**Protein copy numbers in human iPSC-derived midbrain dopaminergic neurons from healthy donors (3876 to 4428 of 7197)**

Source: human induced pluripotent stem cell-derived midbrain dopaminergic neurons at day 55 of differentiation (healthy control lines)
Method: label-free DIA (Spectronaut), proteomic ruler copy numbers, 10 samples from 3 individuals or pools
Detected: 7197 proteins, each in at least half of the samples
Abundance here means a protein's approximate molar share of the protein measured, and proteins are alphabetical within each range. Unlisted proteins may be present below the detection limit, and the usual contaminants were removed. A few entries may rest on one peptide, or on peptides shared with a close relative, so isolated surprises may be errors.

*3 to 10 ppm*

AACS
ABCB7
ABCF2
ABHD6
ACACA
ACADS
ACSF2
ACSL6
ACTMAP
ACY1
ADA
ADAM10
ADGRL3
ADRM1
AFAP1
AGAP1
AGO1
AGPAT3
AGRN
AK6
AKAP8
ALG1
ALG11
AMACR
AMFR
AMT
ANK2
ANKRD54
ANTXR1
ANTXR2
APLP2
ARHGAP17
ARHGAP35
ARHGAP39
ARHGEF2
ARL14EP
ARX
AS3MT
ATG5
ATG7
ATP2B4
AUP1
AVL9
BAG1
BCKDK
BECN1
BOLA1
BPNT2
BRMS1L
BRSK1
BSDC1
BUD13
BUD23
C15orf40
C2CD5
C3orf38
CABLES2
CAD
CAMSAP3
CAPG
CAPN6
CBARP
CBLB
CCDC127
CCDC25
CCDC28B
CCDC51
CCNK
CD36
CD46
CDC23
CDC37L1
CDC42BPB
CDKN1C
CENPVL3
CERT1
CFAP298
CHML
CHP1
CHST14
CLCC1
CLCN6
CLCN7
CLK1
CLVS1
CMTR1
CNNM2
CNOT1
CNOT3
COA1
COG5
COG7
COG8
COX11
CPD
CPNE2
CPSF1
CPTP
CRACD
CRISPLD1
CTDSPL2
CTIF
CTNNBL1
CTNND2
CUEDC1
CUEDC2
CUSTOS
CYLD
D2HGDH
DAAM1
DAG1
DBR1
DCAF8
DDR1
DGLUCY
DHRS4
DHRS7B
DHTKD1
DIMT1
DIP2A
DLG3
DMAP1
DNAH5
DNAJB5
DNAJC17
DNAJC6
DST
DTNA
DYRK1A
DZIP3
ECPAS
ECSIT
EEF1AKMT1
EIF4G3
ELP2
EMC10
ENDOD1
EPB41L2
EPN2
ERCC1
ERGIC2
ERGIC3
ETFDH
ETNK1
EXOC6B
F11R
FAM114A2
FAM131B
FAM171A2
FAM210A
FAM76A
FAM76B
FAM89B
FAM8A1
FBXL16
FBXL20
FBXO21
FBXO44
FBXW11
FLII
FTSJ1
GABRB3
GAD1
GADD45GIP1
GALT
GCAT
GLCCI1
GLMN
GMDS
GNA12
GNB1L
GNE
GNPAT
GOLGA2
GOLM2
GOPC
GPAT4
GPATCH11
GPC6
GPKOW
GPR89A/GPR89B
GPRC5C
GRAMD1A
GRPEL2
GTF3C2
H1-6
HABP4
HAGHL
HECTD4
HEXIM1
HGH1
HID1
HIP1R
HLA-B
HMGN5
HPF1
HSD17B11
HYPK
IDE
IGF1R
IGSF3
IGSF8
ILVBL
IMPACT
INO80C
INPP4A
INPP5A
INPP5K
ITGA6
ITPRIP
JAM2
JAM3
KBTBD6
KCNAB2
KCT2
KCTD15
KCTD5
KIAA1549
KIDINS220
KIF17
KIF1B
KIF5A
KTN1
L2HGDH
LAMC1
LANCL3
LCOR
LEO1
LIMA1
LMX1B
LNPEP
LRP1
LRRFIP2
MAD2L2
MADD
MAEA
MAGI1
MAK16
MAPK14
MARCHF1
MARK1
MBD1
MBNL2
MCM3
MCM4
MED6
MEN1
METRN
METTL5
MFSD10
MGAT2
MGRN1
MIEF1
MKRN2
MMP14
MOCS3
MRGBP
MRPL10
MRPL32
MTCL1
MTREX
MVB12A
NACC1
NANP
NEIL2
NEK6
NEK9
NEMF
NEMP1
NEU1
NFS1
NICN1
NIPSNAP3B
NKAP
NLGN4X
NOP2
NOSIP
NR2C2AP
NR2F6
NSA2
NSMCE2
NT5C3A
NT5DC3
NUBPL
NUDT15
NUDT9
NUP98
ODR4
OGFR
OGT
OS9
OSBP2
OSGEPL1
OSTM1
OTULIN
PAK1IP1
PARS2
PATL1
PAWR
PBRM1
PCGF3
PCMTD1
PCYOX1L
PDIA5
PDLIM3
PDLIM4
PDS5B
PEMT
PFKFB4
PGAP1
PGGT1B
PHAF1
PHAX
PHF1
PHF14
PHF2
PHF24
PHF8
PIGH
PIR
PITPNM1
PITRM1
PJA1
PLA2G15
PLCG1
PLPPR3
PMF1
PNPLA4
PNPLA8
POGLUT3
POLR2A
POLR3GL
POMGNT2
PPFIA3
PPP2R5B
PPP4R1
PPP6R2
PPWD1
PRKAB1
PRKCA
PRKCI
PRKD1
PRPF39
PRR3
PSMG1
PTDSS1
PTGR3
PTPN23
PTPRE
PTPRO
PTPRS
PTRH1
PUM1
PURG
PUS1
Q6ZSR9, Uncharacterized protein FLJ45252
QTRT2
RAB27B
RAB32
RAB39A
RAB3IP
RABEPK
RAD21
RAD50
RAF1
RALGAPB
RANBP6
RAP1GAP
RAP1GAP2
RASA1
RAVER1
RBFOX2
RBM5
RBM7
RBMS1
RCC1L
RCHY1
RELL1
RENBP
RETREG2
RFX3
RGMA
RGMB
RGPD3
RIPOR1
RMND5A
RNASEH2A
RNF13
RNF2
RNF25
RNF40
ROCK1
RPAP3
RRP1
RRP12
RSBN1
RSPO2
RTN4IP1
RUFY2
SAMD1
SAP30L
SBF1
SCLY
SCRN3
SCYL2
SEC16A
SEC24B
SEL1L
SELENOS
SERPINE1
SERPINE2
SERPINI1
SEZ6L
SFXN4
SGF29
SH3PXD2A
SHMT1
SIL1
SIPA1
SKIC2
SLC12A2
SLC1A4
SLC1A5
SLC25A15
SLC25A25
SLC25A29
SLC25A36
SLC2A13
SLC32A1
SLC35E1
SLC39A6
SLC4A8
SLC7A6
SMAD1
SMARCC1
SMIM13
SMPD4
SNTB2
SNX11
SORT1
SPATS2L
SPDL1
SPOCK2
SPPL2A
SPTLC2
SRA1
SRPK2
SS18L1
STAG2
STAM2
STAT3
STAU2
STK25
STK38
STRIP1
STX16
STX2
SUDS3
SUN1
SUOX
SUPT5H
SUPT6H
SV2A
SYMPK
SYNPR
SYT7
TAF7
TANC1
TAOK2
TAPBP
TBC1D23
TBC1D7
TBL1X
TDG
TERF2
TES
TFB1M
TFIP11
THEM4
THOC1
TLCD3A
TLE1
TMEM132A
TMEM165
TMEM201
TMEM209
TMEM214
TMEM59L
TMEM68
TMEM87A
TMT1A
TNFRSF10B
TNKS1BP1
TOMM40L
TOR1AIP1
TOR2A
TPRG1L
TRMT6
TRMT61A
TRNAU1AP
TTC19
TTC33
TTYH3
TUBGCP2
TUBGCP3
TXNDC15
UAP1L1
UBE2C
UBE2Q1
UBE4A
UBL3
UBR7
UNC45A
UNK
UPRT
USF2
USP15
UTP11
UTP18
VPS18
VPS26C
VPS37B
VPS52
VPS72
WARS2
WASH3P/WASH2P
WDR26
WDR43
WDR45
WDR73
WWP2
XKR7
XPNPEP3
YIPF1
YJU2
YLPM1
YME1L1
YRDC
ZC3H7B
ZC3HAV1L
ZCCHC8
ZDHHC17
ZDHHC3
ZDHHC4
ZFAND1
ZFYVE21
ZMYND8
ZNF330
ZNF740
ZNF787
ZNG1A
ZNRD2
ZNRF1